## Protein composition of an ammonium carbonate extract of soybean seeds (Glycine max) [1-392 of 3529]

Whole, non-defatted soybean seeds were powdered under liquid nitrogen and extracted in ammonium carbonate buffer. The soluble proteins were freeze-dried for use as a harmonized study material in food allergy research. Soybean's major allergens include the 11S glycinins and the 7S beta-conglycinins, and its seeds also store protease inhibitors and lectins.

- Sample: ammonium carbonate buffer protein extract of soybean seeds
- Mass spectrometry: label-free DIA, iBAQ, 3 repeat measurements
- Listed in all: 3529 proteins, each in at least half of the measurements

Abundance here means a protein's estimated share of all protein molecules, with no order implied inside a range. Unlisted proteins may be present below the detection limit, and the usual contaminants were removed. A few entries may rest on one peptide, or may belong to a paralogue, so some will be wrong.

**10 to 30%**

| Gene name | Description |
| --- | --- |
| KTI3 | Trypsin inhibitor A |

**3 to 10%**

| Gene or accession | Protein |
| --- | --- |
| CG-2/CG-3 | Beta-conglycinin alpha subunit 2 |
| GY1 | Glycinin G1 |
| GY2 | Glycinin G2 |
| GY4 | Glycinin G4 |
| P19594 | 2S seed storage albumin protein |

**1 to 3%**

| Gene or accession | Description |
| --- | --- |
| B3TDK6 | Lipoxygenase |
| BG | Basic 7S globulin |
| CG-1 | Beta-conglycinin alpha' subunit |
| CG-4 | Beta-conglycinin beta subunit 1 |
| GY3 | Glycinin G3 |
| GY5 | Glycinin G5 |
| KTI2 | Kunitz-type trypsin inhibitor KTI2 |
| LOC100787186 | Cupin type-1 domain-containing protein |
| Q39858 | Soybean glycinin A3-B4 subunit |

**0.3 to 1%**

| Gene or accession | Name |
| --- | --- |
| A0A0R0J965 | Uncharacterized protein |
| GAPC1 | Glyceraldehyde-3-phosphate dehydrogenase |
| GLYMA_10G246500 | Cupin type-1 domain-containing protein |
| GLYMA_13G347600 | Lipoxygenase |
| KTI1 | Uncharacterized protein |
| LE1 | Lectin |
| LOC100775490 | alcohol dehydrogenase |
| LOC100797606 | Formate dehydrogenase, mitochondrial |
| LOC100798239 | Uncharacterized protein |
| LOC547931 | Beta-amylase |
| LOX2 | Lipoxygenase |
| MAT9 | Maturation-associated protein |
| MP2 | Late embryongenesis abundant protein |
| P01064 | Bowman-Birk type proteinase inhibitor D-II |
| P24337 | Hydrophobic seed protein |
| P89 | Oleosin |
| PM31 | Seed maturation protein PM31 |
| PM34 | Seed maturation protein PM34 |
| Q8RVH5 | Basic 7S globulin 2 |
| Q9ZNZ4 | Bifunctional inhibitor/plant lipid transfer protein/seed storage helical domain-containing protein |

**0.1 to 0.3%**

| Id | Protein |
| --- | --- |
| A0A0R0K2F5 | Uncharacterized protein |
| C6SVK2 | 60S ribosomal protein L22-2 |
| C6TCR7 | Thioredoxin domain-containing protein |
| C6TN36 | Glyceraldehyde-3-phosphate dehydrogenase |
| CYP1 | Peptidyl-prolyl cis-trans isomerase |
| EU4 | Urease |
| gGmpm9 | Late embryosis abundant group 4 protein PM9 |
| GLYMA_02G145700 | Cupin type-1 domain-containing protein |
| GLYMA_09G192800 | Glutaredoxin-dependent peroxiredoxin |
| GLYMA_11G153800 | Annexin |
| GLYMA_13G123500 | Cupin type-1 domain-containing protein |
| Gm pdil-1 | Protein disulfide-isomerase |
| I1JPV0 | Late embryogenesis abundant protein ECP63-like domain-containing protein |
| I1JSX0 | Uncharacterized protein |
| I1K554 | Knottin scorpion toxin-like domain-containing protein |
| I1KZ37 | Wound-induced basic protein |
| I1NJ59 | Dehydroascorbate reductase |
| LOC100301903 | Oleosin |
| LOC100305587 | 40S ribosomal protein S19 |
| LOC100305732 | Superoxide dismutase |
| LOC100305847 | Uncharacterized protein |
| LOC100306351 | DUF1264 domain-containing protein |
| LOC100306353 | Oleosin |
| LOC100306570 | Glutathione peroxidase |
| LOC100499771 | Glutaredoxin-dependent peroxiredoxin |
| LOC100500475 | SHSP domain-containing protein |
| LOC100527579 | Ubiquitin-like domain-containing protein |
| LOC100527731 | Bet v I/Major latex protein domain-containing protein |
| LOC100786618 | Late embryogenesis abundant protein ECP63-like domain-containing protein |
| LOC100792416 | EF-hand domain-containing protein |
| LOC100801918 | Alcohol dehydrogenase 1 |
| LOC100802039 | 5-methyltetrahydropteroyltriglutamate--homocysteine S-methyltransferase |
| LOC100804300 | UspA domain-containing protein |
| LOC100805754 | Gamma-interferon-inducible lysosomal thiol reductase |
| LOC100805775 | Uncharacterized protein |
| LOC100807147 | Uncharacterized protein |
| LOC100807572 | Elongation factor 1-alpha |
| LOC100809281 | SMP domain-containing protein |
| LOC100814794 | Bowman-Birk serine protease inhibitors family domain-containing protein |
| LOC100820616 | Peroxiredoxin |
| LOC547709 | Nucleoside diphosphate kinase |
| LOC547963 | Malate dehydrogenase |
| O23957 | Dehydrin |
| P29531 | P24 oleosin isoform B |
| PM24 | SMP domain-containing protein |
| PM25 | Seed maturation protein PM25 |
| PM28 | Seed maturation protein PM28 |
| PM30 | Seed maturation protein PM30 |
| PM41 | Seed maturation protein PM41 |
| Q38IW8 | Triosephosphate isomerase |
| Q9AVK8 | Gly m Bd 28K allergen |
| SLE1 | Protein SLE1 |
| SLE2 | Protein SLE2 |
| SLE3 | Protein SLE3 |
| TENA_E | Probable bifunctional TENA-E protein |

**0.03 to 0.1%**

| Id | Protein name |
| --- | --- |
| A0A0B5E2H5 | DHAR class glutathione S-transferase |
| A0A0B5E8V1 | glutathione transferase |
| A0A0R0EC54 | 40S ribosomal protein S18 |
| A0A0R0FVI5 | Large ribosomal subunit protein uL18 C-terminal eukaryotes domain-containing protein |
| A0A0R0FZ23 | 40S ribosomal protein S14 |
| A0A0R0G3G4 | 40S ribosomal protein S12 |
| A0A0R0H141 | Nascent polypeptide-associated complex subunit beta |
| A0A0R0H1C8 | Uncharacterized protein |
| A0A0R0HMR0 | ADP-ribosylation factor |
| A0A0R0J4X0 | 14-3-3 domain-containing protein |
| A0A0R0JJA1 | GTP-binding nuclear protein |
| A0A0R0KSG7 | Ribosomal protein L19 |
| A0A0R0KWB3 | 60S ribosomal protein L7a |
| A0A0R4J2M7 | 40S ribosomal protein S4 |
| A0A0R4J5W9 | 60S ribosomal protein L36 |
| B1ACD5 | Kunitz trypsin protease inhibitor |
| C6SWA6 | Histone H2A |
| C6SWX1 | 40S ribosomal protein S25 |
| C6SX05 | Dirigent protein |
| C6SXU0 | Cysteine proteinase inhibitor |
| C6T7U2 | UTP--glucose-1-phosphate uridylyltransferase |
| C6T8F0 | Glutamine synthetase |
| C6TFC1 | Non-specific lipid-transfer protein |
| CYP2 | Peptidyl-prolyl cis-trans isomerase 2 |
| DHAR1 | DHAR class glutathione S-transferase |
| EF1BGAMMA3 | EF1Bgamma class glutathione S-transferase |
| EF4 | Elongation factor 1-alpha |
| Ep | Peroxidase |
| GAPDH | Glyceraldehyde-3-phosphate dehydrogenase |
| GASA27 | Gibberellin-regulated protein 27 |
| GLYI-21 | Lactoylglutathione lyase |
| GLYMA_05G243800 | Uncharacterized protein |
| GLYMA_06G078700 | Oleosin |
| GLYMA_06G283900 | Seed biotin-containing protein SBP65 |
| GLYMA_12G182800 | Uncharacterized protein |
| GMPM1 | 18 kDa seed maturation protein |
| GmPM13 | Ca+2-binding EF hand protein |
| HSP17.5-M | 17.5 kDa class I heat shock protein |
| I1JE09 | 40S ribosomal protein S16 |
| I1JPJ4 | 40S ribosomal protein S23 |
| I1JU90 | 60S ribosomal protein L39 |
| I1JZQ6 | Uncharacterized protein |
| I1KNN1 | 40S ribosomal protein S15 |
| I1KU21 | Tr-type G domain-containing protein |
| I1M290 | KOW domain-containing protein |
| I1MA91 | alcohol dehydrogenase |
| I1MN72 | Ribosomal protein L2 |
| I1NH02 | Acidic endochitinase |
| LOC100305594 | UspA domain-containing protein |
| LOC100305682 | Ribosomal protein L30 ferredoxin-like fold domain-containing protein |
| LOC100306077 | 60S ribosomal protein L34 |
| LOC100306609 | WBb98N11.9 protein |
| LOC100306653 | Uncharacterized protein |
| LOC100499632 | Eukaryotic translation initiation factor 5A |
| LOC100499679 | Translationally-controlled tumor protein homolog |
| LOC100499761 | Uncharacterized protein |
| LOC100499878 | Translation elongation factor EF1B beta/delta subunit guanine nucleotide exchange domain-containing protein |
| LOC100500307 | Uncharacterized protein |
| LOC100500331 | Uncharacterized protein |
| LOC100527742 | Trypsin inhibitor 26 kDa isoform |
| LOC100776102 | STI1 domain-containing protein |
| LOC100777195 | Inhibitor I9 domain-containing protein |
| LOC100777296 | Malate dehydrogenase |
| LOC100777482 | 60S acidic ribosomal protein P0 |
| LOC100778423 | arginase |
| LOC100779390 | Dehydrin |
| LOC100779969 | SHSP domain-containing protein |
| LOC100780392 | E1 ubiquitin-activating enzyme |
| LOC100783089 | Fructose-bisphosphate aldolase |
| LOC100783652 | Uncharacterized protein |
| LOC100786559 | 40S ribosomal protein S6 |
| LOC100786578 | NmrA-like domain-containing protein |
| LOC100786828 | Large ribosomal subunit protein uL4 C-terminal domain-containing protein |
| LOC100787543 | Uncharacterized protein |
| LOC100788978 | Poly [ADP-ribose] polymerase |
| LOC100789000 | Actin |
| LOC100789561 | 60S ribosomal protein L12 |
| LOC100790356 | Heat shock 70 kDa protein |
| LOC100794783 | Oleosin |
| LOC100798469 | RanBD1 domain-containing protein |
| LOC100806844 | Formate--tetrahydrofolate ligase |
| LOC100807416 | Histidine kinase/HSP90-like ATPase domain-containing protein |
| LOC100808941 | Uncharacterized protein |
| LOC100811720 | Large ribosomal subunit protein uL6 N-terminal domain-containing protein |
| LOC100813415 | Cupin type-1 domain-containing protein |
| LOC100813859 | Nodulin-related protein 1 |
| LOC100815417 | Serine hydroxymethyltransferase |
| LOC100817943 | 60S ribosomal protein L27 |
| LOC100818383 | Fructose-bisphosphate aldolase |
| LOC102660092 | Dehydrin |
| LOC111255647 | SHSP domain-containing protein |
| LOC111605749 | SHSP domain-containing protein |
| LOC732637 | Lea protein |
| MAT1 | Maturation protein |
| O04720 | Cysteine proteinase inhibitor |
| P01055 | Bowman-Birk type proteinase inhibitor |
| P01063 | Bowman-Birk type proteinase inhibitor C-II |
| P0CG89 | Histone H4 |
| P34 | Maturing seed protein |
| P93164 | Gamma-glutamyl hydrolase |
| PGMPM10 | 51 kDa seed maturation protein |
| PGMPM19 | Metallothionein-II protein |
| PM21 | Seed maturation protein PM21 |
| PM22 | Seed maturation protein PM22 |
| PM39 | Low-temperature-induced 65 kDa protein |
| Q8W0V9 | 24 kDa protein SC24 |
| Q948X9 | Beta-conglycinin alpha-subunit |
| Q9SDZ0 | NmrA-like domain-containing protein |
| rbcL | Ribulose bisphosphate carboxylase large chain |
| RBCS1 | Ribulose bisphosphate carboxylase small subunit, chloroplastic 1 |
| RPS13 | Small ribosomal subunit protein uS15 |
| SBP65 | Seed biotin-containing protein SBP65 |
| SOD1 | Superoxide dismutase [Cu-Zn] |

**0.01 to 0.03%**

| Gene or accession | Description |
| --- | --- |
| A0A0R0F3S5 | Ribosomal protein |
| A0A0R0FB78 | Enoyl-[acyl-carrier-protein] reductase |
| A0A0R0GBB6 | RNA helicase |
| A0A0R0GEV0 | Serine hydroxymethyltransferase |
| A0A0R0GV71 | Large ribosomal subunit protein eL24 |
| A0A0R0H0L0 | Annexin |
| A0A0R0H271 | 60S ribosomal protein L38 |
| A0A0R0H289 | Serine hydroxymethyltransferase |
| A0A0R0H4Q2 | 60S ribosomal protein L11 |
| A0A0R0HA20 | Enoyl reductase (ER) domain-containing protein |
| A0A0R0HQQ2 | thioredoxin-dependent peroxiredoxin |
| A0A0R0HT24 | Eukaryotic translation initiation factor isoform 4E |
| A0A0R0HXF6 | 40S ribosomal protein S18 |
| A0A0R0I3M6 | Dynein light chain |
| A0A0R0I5X2 | Gibberellin-regulated protein 17 |
| A0A0R0IR73 | Small ribosomal subunit protein uS2 |
| A0A0R0ISD8 | Uncharacterized protein |
| A0A0R0K1N9 | Guanosine nucleotide diphosphate dissociation inhibitor |
| A0A0R0KGZ8 | UMP-CMP kinase |
| A0A0R4J2Q7 | Uncharacterized protein |
| A0A0R4J309 | 60S ribosomal protein L21 |
| A0A0R4J3L5 | Proteasome subunit alpha type |
| A0A0R4J3N1 | AAA+ ATPase domain-containing protein |
| AAT | Aspartate aminotransferase |
| ADH2 | Alcohol dehydrogenase 1 |
| ALDH2B5 | aldehyde dehydrogenase (NAD(+)) |
| ANNEXIN | Annexin |
| ATPA | ATP synthase subunit alpha, mitochondrial |
| BIP4 | ER-binding immunoglobulin protein BiP4 |
| C6SW37 | 60S ribosomal protein L37a |
| C6SWC8 | Protein groES |
| C6SWG4 | 40S ribosomal protein S21 |
| C6SZ18 | 40S ribosomal protein S28 |
| C6T463 | 60S acidic ribosomal protein P3 |
| C6T4X0 | UspA domain-containing protein |
| C6T5B2 | 50S ribosomal protein L23, chloroplastic |
| C6T5U0 | 40S ribosomal protein S16 |
| C6T9Z5 | Formate dehydrogenase, mitochondrial |
| C6TEU3 | 40S ribosomal protein S6 |
| C6TFP4 | NTF2 domain-containing protein |
| C6TH59 | Proteasome subunit alpha type |
| C6TMG1 | Fructose-bisphosphate aldolase |
| CDC48 | Cell division cycle protein 48 homolog |
| CHI1A | Chalcone--flavanone isomerase 1A |
| CHI4A | Chalcone-flavonone isomerase family protein |
| CHR5 | Chalcone reductase |
| ELF1B | Translation elongation factor EF1B beta/delta subunit guanine nucleotide exchange domain-containing protein |
| EU3 | Urease accessory protein G |
| GLYMA_01G209400 | Uncharacterized protein |
| GLYMA_05G004300 | Oleosin |
| GLYMA_05G058100 | L-lactate dehydrogenase |
| GLYMA_09G171600 | Annexin |
| GLYMA_11G105900 | CSD domain-containing protein |
| GLYMA_12G010300 | Sec16 Sec23-binding domain-containing protein |
| GLYMA_13G258500 | peptidylprolyl isomerase |
| GLYMA_13G267900 | Uncharacterized protein |
| GLYMA_19G078900 | Uncharacterized protein |
| Gm crt-1 | Calreticulin |
| GSTF10 | glutathione transferase |
| GSTF5 | glutathione transferase |
| GSTL3 | glutathione transferase |
| GSTL7 | glutathione transferase |
| GSTU37 | glutathione transferase |
| GSTU41 | Glutathione S-transferase |
| HSP17.6-L | 17.6 kDa class I heat shock protein |
| HSP22 | Small heat shock protein, chloroplastic |
| HSP70 | Heat shock 70 kDa protein |
| I1JB54 | Ribosomal protein eL8/eL30/eS12/Gadd45 domain-containing protein |
| I1JD07 | 40S ribosomal protein S27 |
| I1JIE0 | Ferritin |
| I1JP95 | S-(hydroxymethyl)glutathione dehydrogenase |
| I1JVU2 | 60S ribosomal protein L13 |
| I1JYG3 | Large ribosomal subunit protein uL6 alpha-beta domain-containing protein |
| I1K3X9 | Tubulin alpha chain |
| I1K8F1 | SHSP domain-containing protein |
| I1K964 | Proteasome subunit beta |
| I1K970 | PCI domain-containing protein |
| I1KKN4 | Uncharacterized protein |
| I1KZY9 | Fumarylacetoacetase |
| I1L7F3 | Large ribosomal subunit protein eL14 domain-containing protein |
| I1LCV0 | Maturation protein PM3 |
| I1LDR2 | Tubulin beta chain |
| I1LKZ2 | superoxide dismutase |
| I1LWB8 | Translation elongation factor EF1B beta/delta subunit guanine nucleotide exchange domain-containing protein |
| I1M395 | Knottin scorpion toxin-like domain-containing protein |
| I1MFU1 | Uncharacterized protein |
| I1MM89 | 40S ribosomal protein S8 |
| I1N5N0 | Pyruvate kinase |
| LOC100127411 | Profilin |
| LOC100301882 | Thaumatin-like protein |
| LOC100305479 | peptidylprolyl isomerase |
| LOC100305583 | 60S ribosomal protein L31 |
| LOC100306174 | 60S ribosomal protein L18a |
| LOC100306255 | GPI-anchored protein |
| LOC100306364 | CBS domain-containing protein |
| LOC100306513 | UspA domain-containing protein |
| LOC100306699 | 60S ribosomal protein L23 |
| LOC100499728 | UspA domain-containing protein |
| LOC100499738 | Proteasome subunit beta |
| LOC100499871 | Thioredoxin domain-containing protein |
| LOC100500058 | MD-2-related lipid-recognition domain-containing protein |
| LOC100500164 | Large ribosomal subunit protein uL15/eL18 domain-containing protein |
| LOC100500179 | Small ribosomal subunit protein uS10 domain-containing protein |
| LOC100500319 | Uncharacterized protein |
| LOC100527071 | VOC domain-containing protein |
| LOC100527190 | Ribosomal protein L13a |
| LOC100527647 | 40S ribosomal protein S19 |
| LOC100527680 | 40S ribosomal protein S7 |
| LOC100527768 | Histone H2A |
| LOC100777472 | Uncharacterized protein |
| LOC100777674 | RuBisCO large subunit-binding protein subunit beta, chloroplastic |
| LOC100779947 | 5-methyltetrahydropteroyltriglutamate--homocysteine S-methyltransferase |
| LOC100780407 | FAS1 domain-containing protein |
| LOC100782747 | pyruvate decarboxylase |
| LOC100785606 | Enoyl-[acyl-carrier-protein] reductase |
| LOC100785863 | AAA+ ATPase domain-containing protein |
| LOC100786898 | Heat shock 70 kDa protein 17 |
| LOC100787615 | Dehydrin |
| LOC100787622 | CBS domain-containing protein |
| LOC100787686 | Cytosol aminopeptidase domain-containing protein |
| LOC100787942 | protein-serine/threonine phosphatase |
| LOC100788218 | RNA helicase |
| LOC100788381 | ERBB-3 BINDING PROTEIN 1 |
| LOC100788687 | Protein disulfide-isomerase |
| LOC100788996 | KOW domain-containing protein |
| LOC100789879 | Ketol-acid reductoisomerase, chloroplastic |
| LOC100789931 | Uncharacterized protein |
| LOC100789951 | Glyceraldehyde-3-phosphate dehydrogenase |
| LOC100790112 | UTP--glucose-1-phosphate uridylyltransferase |
| LOC100792384 | Uncharacterized protein |
| LOC100794675 | RRM domain-containing protein |
| LOC100795045 | KH type-2 domain-containing protein |
| LOC100795933 | Phosphoglycerate kinase |
| LOC100796458 | Phosphoglycerate kinase |
| LOC100796543 | RRM domain-containing protein |
| LOC100797105 | Small ribosomal subunit protein uS5 |
| LOC100797704 | Actin |
| LOC100797948 | ATP synthase subunit beta |
| LOC100798067 | Phosphatidylethanolamine-binding protein |
| LOC100798680 | Cell division cycle protein 48 homolog |
| LOC100800463 | Ribosomal protein L35A |
| LOC100800668 | Alcohol dehydrogenase 1 |
| LOC100801440 | Low-temperature-induced 65 kDa protein |
| LOC100802045 | Sucrose synthase |
| LOC100802789 | phosphoglucomutase (alpha-D-glucose-1,6-bisphosphate-dependent) |
| LOC100803092 | Aldose 1-epimerase |
| LOC100803464 | LanC-like protein GCL2 |
| LOC100803483 | UDP-glucose 4-epimerase |
| LOC100803623 | Small ribosomal subunit protein uS10 domain-containing protein |
| LOC100804187 | Nodulin-related protein 1 |
| LOC100805093 | Pathogen-related protein |
| LOC100805255 | T-complex protein 1 subunit alpha |
| LOC100806152 | DUF6817 domain-containing protein |
| LOC100806471 | RuBisCO large subunit-binding protein subunit alpha, chloroplastic |
| LOC100807226 | DJ-1/PfpI domain-containing protein |
| LOC100807407 | phosphoenolpyruvate carboxylase |
| LOC100808230 | Cytosol aminopeptidase domain-containing protein |
| LOC100808731 | Proteasome subunit alpha type |
| LOC100808816 | E2 ubiquitin-conjugating enzyme |
| LOC100809553 | pyruvate decarboxylase |
| LOC100809668 | Enoyl reductase (ER) domain-containing protein |
| LOC100809983 | UDP-arabinopyranose mutase |
| LOC100810258 | allantoinase |
| LOC100811084 | phosphopyruvate hydratase |
| LOC100811673 | Uncharacterized protein |
| LOC100812492 | Acireductone dioxygenase |
| LOC100813061 | Cytochrome b5 heme-binding domain-containing protein |
| LOC100814192 | fructokinase |
| LOC100815353 | MPN domain-containing protein |
| LOC100815953 | Adenosylhomocysteinase |
| LOC100816053 | Glycosyltransferase |
| LOC100816527 | Cystatin domain-containing protein |
| LOC100817799 | Cytochrome c domain-containing protein |
| LOC100818233 | Osmotin-like protein |
| LOC100818509 | UDP-glucose 4-epimerase |
| LOC100819132 | 60S ribosomal protein L3 |
| LOC547631 | Cysteine synthase |
| LOC606297 | Methanethiol oxidase |
| LOX1.3 | Seed linoleate 9S-lipoxygenase-3 |
| Mdh1 | Malate dehydrogenase |
| O22518 | Small ribosomal subunit protein uS2 |
| O23958 | Metallothionein-II protein |
| P01071 | Trypsin inhibitor B |
| PAE1 | Proteasome subunit alpha type-5 |
| PM32 | Maturation protein pPM32 |
| Q39839 | Nucleoside diphosphate kinase 1 |
| Q93VL9 | Beta-conglycinin beta-subunit |
| Q9SBA9 | Bowman-Birk proteinase inhibitor |
| RPS11 | Small ribosomal subunit protein uS17 |

Kunitz trypsin inhibitor ranks first. It is followed by the glycinin subunits G1 to G5, the beta-conglycinin subunits, a 2S albumin and basic 7S globulin. Among the other known allergens are Gly m Bd 28K, lipoxygenases and the hydrophobic seed protein (Gly m 1), which is made in the seed coat and so reflects the use of whole seeds.